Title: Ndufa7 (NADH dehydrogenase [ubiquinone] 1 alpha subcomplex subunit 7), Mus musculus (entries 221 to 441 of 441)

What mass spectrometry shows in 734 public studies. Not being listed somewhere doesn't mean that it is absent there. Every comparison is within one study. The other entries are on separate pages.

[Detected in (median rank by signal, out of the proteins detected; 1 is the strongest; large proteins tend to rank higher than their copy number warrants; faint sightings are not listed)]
- lymph node T cells | no. 2700 of 7000 (1 study)
- naive CD4+ T cells | no. 1800 of 3100 (1 study)
- fetal liver HSPCs | no. 2000 of 3800 (1 study)
- activated splenocytes | no. 2300 of 5000 (1 study)
- mIMCD-3 cells | no. 2300 of 5100 (2 studies, 2200 to 2400)
- forebrain excitatory neurons | no. 2200 of 4700 (1 study)
- inhibitory forebrain neurons | no. 2000 of 3800 (1 study)
- spinal cord macrophages | no. 3000 of 8400 (1 study)
- cortical neurons (Mus musculus with West Nile virus) | no. 2300 of 4800 (1 study)
- LLC cells | no. 2500 of 5500 (1 study)
- head | no. 2600 of 5800 (1 study)
- cortical astrocytes | no. 2800 of 6500 (1 study)
- lens | no. 1900 of 3100 (2 studies, 1800 to 2000)
- bone marrow pro/pre-B cells | no. 2200 of 4200 (1 study)
- AML cells | no. 2600 of 5600 (1 study)
- spermatocytes | no. 2900 of 7000 (1 study)
- spinal cord neural stem cells | no. 2600 of 5400 (1 study)
- kidney medullary cells | no. 2300 of 4200 (1 study)
- small cell lung cancer cells | no. 2700 of 5700 (1 study)
- activated B cells | no. 3200 of 7800 (2 studies, 2300 to 4100)
- bone marrow neutrophils | no. 2100 of 3400 (1 study)
- podocytes | no. 3100 of 7400 (1 study)
- Hepa 1-6 cells | no. 2900 of 6100 (2 studies, 1400 to 4300)
- bone marrow monocytes | no. 2400 of 4100 (1 study)
- immortalized macrophages | no. 2200 of 3400 (2 studies, 990 to 3300)
- NIH-3T3 cells | no. 2800 of 5700 (1 study)
- CLU177 cells | no. 2400 of 4100 (1 study)
- MIN6 cells | no. 3500 of 8300 (1 study)
- blood myeloid cells | no. 3000 of 6000 (1 study)
- N9 microglia | no. 3100 of 6300 (1 study)
- gastruloids | no. 2700 of 5000 (1 study)
- spleen T cells | no. 2200 of 3300 (1 study)
- LM3 cells | no. 2900 of 5800 (1 study)
- NSC-34 cells | no. 3200 of 6300 (1 study)
- B16 cells | no. 3000 of 5600 (1 study)
- cortical cultures (Mus musculus with Human alphaherpesvirus 1) | no. 2600 of 4100 (1 study)
- cytotoxic T cells | no. 3200 of 6600 (5 studies, 2600 to 3600)
- lung fibroblasts | no. 3400 of 7100 (1 study)
- cortical cultures | no. 2600 of 4200 (1 study)
- Ba/F3 cells | no. 3100 of 5700 (1 study)
- neocortex | no. 3000 of 5100 (1 study)
- MutuDC cells | no. 3300 of 6400 (1 study)
- mammary xenograft tumor (Homo sapiens with Mus musculus) | no. 3800 of 8100 (1 study)
- ML-1 cells | no. 3500 of 7000 (1 study)
- bEnd.3 cells | no. 3300 of 5600 (1 study)
- hippocampal graft (Homo sapiens with Mus musculus) | no. 3900 of 7600 (1 study)
- retinal progenitor cells | no. 3300 of 4700 (1 study)

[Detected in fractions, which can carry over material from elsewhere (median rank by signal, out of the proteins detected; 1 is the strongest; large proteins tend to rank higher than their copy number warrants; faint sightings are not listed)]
- heart, membranes | no. 95 of 3800 (2 studies, 54 to 140)
- heart, integral membranes | no. 76 of 1100 (1 study)
- cerebellum, synaptic membranes | no. 130 of 3000 (1 study)
- prefrontal cortex, synaptic membranes | no. 140 of 3100 (1 study)
- striatum, synaptic membranes | no. 130 of 2700 (2 studies, 100 to 160)
- kidney tubular epithelial cells, mitochondria | no. 130 of 1400 (1 study)
- hippocampus, synaptic membranes | no. 200 of 2900 (1 study)
- skeletal muscle, mitochondria | no. 110 of 800 (2 studies, 100 to 120)
- heart, mitochondria | no. 120 of 890 (15 studies, middle half 100 to 140)
- inferior colliculus, synaptosome-enriched P2 fraction | no. 280 of 4700 (1 study)
- primary hepatocytes, culture medium | no. 240 of 2900 (1 study)
- kidney, nuclear extract | no. 380 of 7200 (1 study)
- skeletal muscle, integral membranes | no. 150 of 1100 (1 study)
- striatum, synaptic mitochondria | no. 160 of 1000 (1 study)
- brain, mitochondrial-derived vesicles | no. 95 of 330 (1 study)
- cerebral cortex, synaptic membranes | no. 180 of 1100 (1 study)
- Engelbreth-Holm-Swarm sarcoma, extracellular matrix | no. 220 of 1600 (1 study)
- brain, mitochondria | no. 270 of 2400 (3 studies, 260 to 320)
- brown adipose tissue, mitochondria | no. 190 of 1100 (7 studies, 140 to 260)
- kidney, mitochondria | no. 230 of 1600 (1 study)
- heart, decellularized extracellular matrix | no. 320 of 2600 (1 study)
- cerebral cortex, synaptic fraction | no. 270 of 1700 (1 study)
- cortical neuron soma, soma | no. 510 of 5800 (1 study)
- kidney, integral membranes | no. 280 of 1700 (1 study)
- hippocampus, autophagic vesicles | no. 290 of 1800 (1 study)
- cortical neuron neurites, neurites | no. 460 of 4500 (1 study)
- striatum, synaptosomes | no. 610 of 7800 (1 study)
- spinal cord, insoluble fraction | no. 450 of 3800 (1 study)
- hippocampus, synaptosomes | no. 410 of 3100 (5 studies, 220 to 650)
- cerebral cortex, synaptosomes | no. 680 of 8100 (1 study)
- synaptosomes | no. 380 of 2300 (2 studies, 260 to 500)
- liver, mitochondria | no. 370 of 2000 (5 studies, 23 to 620)
- brain, synaptosomes | no. 370 of 1800 (1 study)
- sciatic nerve, myelin | no. 280 of 1000 (1 study)
- liver, nuclear extract | no. 720 of 6500 (1 study)
- hippocampus, P2 membrane fraction | no. 490 of 2900 (1 study)
- brown adipocytes, mitochondria | no. 530 of 3200 (1 study)
- forebrain, integral membranes | no. 470 of 1900 (1 study)
- neocortex, polysomes | no. 520 of 2000 (1 study)
- cerebral cortex, synaptoneurosomes | no. 860 of 5500 (2 studies, 450 to 1300)
- bone marrow, membranes | no. 1100 of 8500 (1 study)
- brain, synaptoneurosomes | no. 780 of 4300 (1 study)
- spleen, integral membranes | no. 570 of 2200 (1 study)
- liver, cytoplasm | no. 1000 of 6600 (1 study)
- primary hepatocytes, insoluble fraction | no. 590 of 2200 (1 study)
- gastrocnemius muscle, soluble fraction | no. 830 of 4300 (1 study)
- GT1-7 cells, light organelle pellet | no. 780 of 3500 (1 study)
- GT1-7 cells, mitochondria | no. 780 of 3400 (1 study)
- skeletal muscle, soluble fraction | no. 750 of 3100 (1 study)
- brain, synaptic vesicles | no. 870 of 3100 (1 study)
- embryonic stem cells, nucleus | no. 1300 of 6700 (1 study)
- liver, membranes | no. 980 of 3500 (1 study)
- brain, membranes | no. 1000 of 3900 (3 studies, 290 to 1100)
- lung, nuclear extract | no. 1600 of 7400 (1 study)
- brain microvessels, microvascular fragments | no. 1900 of 9100 (1 study)

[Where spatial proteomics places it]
- mitochondrion | cortical neurons, primary neurons, liver, E14TG2a cells

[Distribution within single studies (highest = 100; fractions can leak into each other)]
- right ventricle 100, left ventricle 53, left atrium 33, right atrium 27
- heart 100, cerebellum 76, telencephalon 62, skeletal muscle 49, down to lung 31
- kidney 100, lung 26, spleen 9, thymus 8
- skeletal muscle 100, muscle-tendon junction 87, tendon 16
- microglia 100, cultured microglia 53, BV-2 cells 39
- kidney 100, brain 70, liver 54
- heart 100, skeletal muscle 36, brain 22, kidney 20, down to lung 3
- dorsal spinal cord 100, dorsal root ganglion 28, sciatic nerve 24, paw skin 23
- fractions of 4T1 cells: motile vesicles 100, 2800 g pellet 76, blebbisomes 66, large extracellular vesicles 13, down to small extracellular vesicles 2

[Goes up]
- splenic follicular B cells from mice, sorted and activated in culture with anti-IgM and IL-4 for 24 h | Myc knockout vs control | 1.7x (n=3)
- biceps femoris muscle of young mice | voluntary wheel running vs sedentary, female mice at ZT4 | 1.6x (n=3)
- single pre-implantation mouse embryos | FOXO inhibitor vs none, both with L-carnitine under mTOR inhibitor for 2 days | 1.6x (n=4)
- brain of C57BL/6J mice | 4 weeks vs 1 week of age | 2.7x (n=9)
- brain of adult male C57BL/6 mice | repetitive mild closed head injury with vehicle vs naive uninjured | 2.5x (n=4)
- brown adipose tissue of mice | 12 weeks high-fat diet vs chow diet, in wild type | 1.7x (n=4)
- C2C12 mouse myoblast cells | Zbed6 knockout vs wild type | 2.5x
- astrocytes cultured from postnatal cerebral cortex of C57BL/6J mice | EGF + bFGF vs bFGF alone (10-day culture) | 2.1x (n=4)
- mouse embryonic fibroblasts and early iPSC colonies during reprogramming with Yamanaka factors | CYLD-deficient vs wild-type, day 3 of reprogramming | 3.2x (n=3)
- mouse embryonic fibroblasts and early iPSC colonies during reprogramming with Yamanaka factors | CYLD-deficient vs wild-type, day 4 of reprogramming | 2.4x (n=3)
- immortalized mouse macrophages with CRISPR MARCKS knockout | LPS (6 h) vs untreated, in MARCKS knockout cells | 1.9x (n=3)
- kidney of C57BL/6J mice | 4 weeks vs 1 week of age | 2.8x (n=10)
- leukemia stem cell-enriched GFP+Kit+ bone marrow cells from mice transplanted with LSK cells transduced with an oncogene | AML1-ETO-driven vs MLL-AF9-driven leukemia | 1.8x (n=4)
- liver of Ldlr-deficient mice | high-fat diet vs regular chow diet, 3 months | 1.8x (n=6)
- mouse NIH-3T3 fibroblasts | valinomycin vs vehicle | quantified only in Valinomycin (n=3)
- mouse NIH/3T3 fibroblasts | cycloheximide vs control | 1.8x (n=4)
- primary hepatocytes isolated from liver of adult male C57BL/6NTac mice and 2D-cultured vs liver of adult male C57BL/6NTac mice | 24 h 2D culture of primary hepatocytes vs whole liver | 2.9x (n=8)
- sorted male germ cells from mouse testis | zygotene vs leptotene spermatocytes | 1.9x (n=3)
- flow-sorted splenic CD4+ T cells from Plasmodium chabaudi-infected mice at day 6 of infection | activated (CD11a-positive) vs control (CD11a-negative) CD4+ T cells, in P2rx7 knockout mice | 2.1x (n=3)
- subcutaneous white adipose tissue of male C57BL/6J mice | cold (5 °C) vs thermoneutral (30 °C), 3 weeks | 5.5x (n=5)
- white adipose tissue of mice | 5% protein vs 20% protein diet, both high-carbohydrate, wild type | 3.7x (n=4)

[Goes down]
- brown adipose tissue of adult mice | germline Ucp1 knockout vs wild type | 2x (n=8)
- cultured Kras-driven mouse cancer cells (PMXS vector control line) | 24 h starvation vs untreated | 1.3x (n=3)
- CD8+ T cells from wild-type mice | CD3/CD28 stimulation for 48 h vs not stimulated, Foxk1 knockout | 2.1x (n=4)
- isolated colonic epithelial cells of mice | epithelial Dhps deletion vs floxed control, both infected with Citrobacter rodentium | 1.9x (n=3)
- EpCAM+ colonic epithelial cells sorted from distal colon of C57BL/6 mice | wild-type C. rodentium-attached cells (6 dpi) vs uninfected | 1.7x (n=3)
- EpCAM+ colonic epithelial cells sorted from distal colon of C57BL/6 mice | CRM12 C. rodentium-attached cells (6 dpi) vs uninfected | 1.5x (n=3)
- in vitro activated cytotoxic T lymphocytes from mouse, maintained in IL-2 | Usp30 knockout vs wild type, IL-2 maintained | 5.5x (n=4)
- in vitro activated cytotoxic T lymphocytes from mouse, maintained in IL-2 | Usp30 knockout vs wild type, both restimulated with anti-CD3 for 4.5 h | 5.4x (n=4)
- in vitro activated cytotoxic T lymphocytes from mouse, maintained in IL-2 | Usp30 knockout vs wild type, both restimulated with anti-CD3 for 4.5 h plus cycloheximide | 9.8x (n=4)
- mouse embryonic fibroblasts and early iPSC colonies during reprogramming with Yamanaka factors | day 3 vs day 0 of reprogramming, wild-type | 2.9x (n=3)
- mouse embryonic fibroblasts and early iPSC colonies during reprogramming with Yamanaka factors | day 3 vs day 0 of reprogramming, CYLD-deficient | 1.6x (n=3)
- immortalized mouse embryonic fibroblasts | Clpp knockout vs control, both with non-targeting siRNA | quantified only in control (n=3)
- immortalized mouse embryonic fibroblasts | Lonp1 siRNA knockdown (48 h) vs non-targeting siRNA | quantified only in control (n=3)
- immortalized mouse embryonic fibroblasts | Clpp knockout plus Lonp1 knockdown vs control | quantified only in control (n=3)
- mouse E14Tg2a embryonic stem cells | serum/LIF steady state vs 2iL ground state | 1.8x (n=3)
- mouse E14Tg2a embryonic stem cells | epiblast-like stem cells (72 h) vs 2iL ground state | 1.6x (n=3)
- epiblast-like cells differentiated for 48 h from mouse J1 embryonic stem cells vs naive mouse J1 embryonic stem cells cultured in 2i/LIF | epiblast-like cells (48 h differentiation) vs naive embryonic stem cells, both wild type | 1.6x (n=3)
- mouse embryonic stem cell-derived gastruloids | 72 h vs 0 h | 1.7x (n=3)
- heart mitochondria isolated from 17-week-old mice | Clpp knockout vs wild type | 2.1x (n=3)
- ultrapure mitochondria isolated from hearts of 11-week-old mice | Ssbp1 knockout vs control | 6x (n=5)
- ultrapure mitochondria isolated from hearts of 17-week-old mice | Ssbp1 knockout vs control | 14x (n=5)
- heart tissue of mice | heterozygous Chchd10 mutant knock-in vs wild type | 1.9x (n=4)
- Percoll-purified mitochondria from hearts of mice | Polrmt knockout vs control | 5.4x (n=9)
- Percoll-purified mitochondria from hearts of mice | Tfam knockout vs control | 9.9x (n=2)
- Percoll-purified mitochondria from hearts of mice | Mterf4 knockout vs control | 19x (n=4)
- Percoll-purified mitochondria from hearts of mice | Lrpprc knockout vs control | 1.7x (n=3); this study has 2 more such comparisons
- Percoll-purified heart mitochondria of 12-week-old C57BL/6N mice | Slirp knockout vs wild type | 1.5x (n=5)
- hearts of C57BL/6J mice | Ant1 knockout vs wild type | 2.4x (n=3)
- heart of mice fed regular chow or nicotinamide riboside chow | Taz knockout vs wild type, both on regular chow | 1.9x (n=6)
- left ventricular heart tissue of mice with cardiomyocyte-selective Rhot1/2 deletion or controls | cardiomyocyte Rhot1/2 knockout vs control, at 4 weeks of age | 1.7x (n=6)
- mouse HL-1 cardiomyocyte cells | hypoxia (10% O2) 24 h vs normoxia | 1.6x (n=3)
- neutrophils differentiated from mouse Hoxb8 cells for 4 days vs mouse Hoxb8 cell-derived progenitors, before differentiation | day 4 neutrophils vs day 0 progenitors, control cells | 3.2x (n=3)
- immortalized adult-derived mouse microglial (IMG) cells | LPS (24 h) vs untreated, in wild type cells | 1.6x (n=3)
- inguinal white adipose tissue of adult male C57BL/6J mice | high-fat diet-induced obesity vs chow-fed control | 1.7x (n=5)
- kidney of adult mice | unilateral ureteral obstruction vs sham operation | 4.9x (n=5)
- mouse kidney medullary (KM) cells | ethanol vs untreated, in wild-type cells | quantified only in WT untreated (n=3)
- mouse kidney medullary (KM) cells | ethanol vs untreated, in Bbs4 knockout cells | 2.4x (n=3)
- whole lenses of postnatal day 30 C57BL/6J mice vs whole lenses of postnatal day 1 C57BL/6J mice | postnatal day 30 vs postnatal day 1, wild type | 1.5x (n=3)
- mitochondria isolated from liver of adult C3H/HeJ mice | DEN-induced tumor vs saline-treated liver | 1.8x (n=8)
- mitochondria isolated from liver of adult C3H/HeJ mice | DEN-induced tumor vs nontumor tissue of DEN-treated mice | 2.1x (n=9)
- liver of BALB/c nude mice | SEKI melanoma xenograft cachexia vs tumour-free controls, females | 1.3x (n=2)
- liver tissue of adult male C57BL/6N mice on a chow diet | IMT vs vehicle, both on a chow diet | 2.7x (n=3)
- liver tissue of adult male C57BL/6N mice on a high-fat diet | IMT vs vehicle, both on a high-fat diet | 3.2x (n=3)
- ultrapure mitochondria isolated from liver of adult male C57BL/6N mice on a chow diet | IMT vs vehicle, both on a chow diet | 2.4x (n=3)
- ultrapure mitochondria isolated from liver of adult male C57BL/6N mice on a high-fat diet | IMT vs vehicle, both on a high-fat diet | 3x (n=3)
- liver of mice | advanced NASH (fibrotic) vs normal | 1.6x (n=8)
- peptidisc membrane protein library from liver of mice | high-fat diet with ethanol in drinking water vs untreated | 1.6x (n=3)
- mouse macrophages in culture | Neisseria OMVs (50 µg/mL, 24 h) vs PBS | 3.2x (n=3)
- allograft tumors of mouse melanoma cells grown in C57BL/6 mice | Ndufs4 knockout vs non-targeting control | 2x (n=4)
- mouse prostate cancer MPC3 cells | RNF185 shRNA knockdown vs empty pLKO vector control | quantified only in pLKO control (n=3)
- YFP-high sorted Purkinje neurons of mice | Mfn2 knockout vs control, at 8 weeks | 1.7x (n=3)
- phagosomes isolated from RAW264.7 mouse macrophages | IFN-γ activation vs resting | 6.4x (n=3)
- RAW264.7-Dox-Cas9 mouse macrophage cells with Cas9 induced by doxycycline | LPS vs untreated, in ROSA control knockout cells | 1.6x (n=3)
- right ventricle of mice | Pkp2 conditional knockout vs control | 1.9x (n=5)
- striatum of 30-week-old male mice | PolgA mtDNA mutator vs wild type, both sedentary | 1.3x (n=4)
- visceral white adipose tissue of adult male C57BL/6 mice | high-fat diet vs control diet | 2.4x (n=6)

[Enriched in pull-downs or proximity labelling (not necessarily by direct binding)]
- anti-FLAG pull-downs from crude mitochondria of heart of 13-week-old mice | Tfam-FLAG vs wild-type anti-FLAG pull-down, high-salt buffer | quantified only in FLAG high salt (n=4)
- streptavidin pull-downs of mitochondrial proximity-labeled proteins from dissociated kidney cells of healthy C57BL/6 mice | photocatalyst CAT-S labeling vs no-catalyst control | 4.5x (n=3)
- pull-downs from nucleolar fractions of livers of wild-type mice vs pull-downs from pooled nucleoplasmic and nucleolar fractions of livers of wild-type mice | BMAL1 pull-down vs IgG, nucleolar fraction at ZT8 | 3.6x (n=4)
- antibody-guided proximity-labeling pull-downs from mouse RAW264.7 macrophage cells | SSBP1 antibody vs PABPC1 antibody | 2.9x (n=3)

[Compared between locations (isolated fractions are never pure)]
- extracellular vesicles from mouse 4T1 breast cancer cells | MoVes vs small EVs | 65x higher (n=3)
- extracellular vesicles from mouse 4T1 breast cancer cells | MoVes vs large EVs | 6.6x higher (n=3)
- Mus musculus brain | MDVs vs parental mitochondria, PINK1 wild-type | 2.7x higher (n=3)
- Mus musculus brain | MDVs vs parental mitochondria, PINK1 knockout | 1.9x higher (n=3)
- Mus musculus | isolated brain endothelial cells vs full brain tissue | 2.1x lower (n=4)
- Mus musculus | dorsal spinal cord vs dorsal root ganglia | 3.5x higher (n=6)
- FACS-sorted cells from mouse embryonic stem cell-derived gastruloids | BFP-positive vs reporter-negative cells | 1.8x lower (n=3)
- Mus musculus mitochondria | heart vs brown adipose tissue | 2.8x higher (n=5)
- Mus musculus | heart vs skeletal muscle | 2x higher (n=4)
- Mus musculus | kidney vs brain | 1.4x higher (n=2)
- Mus musculus nuclear extract | kidney vs liver, ZT4 | 2.1x higher (n=3)
- Mus musculus nuclear extract | kidney vs liver, ZT7 | 5.4x higher (n=3)
- heart tissue of mice | left atrium vs left ventricle | 1.6x lower (n=3)
- Mus musculus | Lgr5-high cells vs Lgr5-low cells | 1.6x higher (n=12)
- Mus musculus mitochondria | liver vs heart | 2.5x lower (n=5)
- Mus musculus | liver vs brain | 1.5x lower (n=2)
- Mus musculus | liver vs brain | 1.3x lower (n=2)
- Mus musculus | lung vs kidney | 4.5x lower (n=3)
- Mus musculus membranes | lung vs liver | 6.8x lower (n=3)
- Mus musculus nuclear extract | lung vs liver, ZT7 | 1.6x higher (n=3)
- Mus musculus nuclear extract | lung vs liver, ZT10 | 3.6x lower (n=3)
- Mus musculus | pDC vs cDC2 | 2.2x higher (n=4)
- Mus musculus | outer nuclear layer vs photoreceptor segments, in control mice | 5x lower (n=6)
- heart tissue of mice | right atrium vs right ventricle | 3.5x lower (n=3)
- myosin-heavy-chain-immunolabeled, laser-microdissected skeletal muscle fibers from soleus and tibialis anterior of wild-type mice | type IIb vs type I fibers | 2.9x lower (n=15)
- myosin-heavy-chain-immunolabeled, laser-microdissected skeletal muscle fibers from soleus and tibialis anterior of wild-type mice | type IIx vs type IIb fibers | 3.3x higher (n=13)
- soleus muscle of mice, dissected into parts | tendon vs central muscle | 6.1x lower (n=4)
- soleus muscle of mice, dissected into parts | tendon vs muscle-tendon junction | 5.7x lower (n=4)